# LMF2 (Lipase maturation factor) in Chlorocebus sabaeus

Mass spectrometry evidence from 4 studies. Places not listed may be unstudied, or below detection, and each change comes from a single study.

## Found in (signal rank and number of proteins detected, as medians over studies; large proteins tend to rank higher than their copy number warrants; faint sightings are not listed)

- Vero E6 cells (Chlorocebus sabaeus with Severe acute respiratory syndrome coronavirus 2) | rank 1900 of 4400 (3 studies, 1800 to 4200)
- Vero E6 cells | rank 2600 of 5100 (2 studies, 1100 to 4100)
- COS-7 cells | rank 3500 of 7900 (1 study)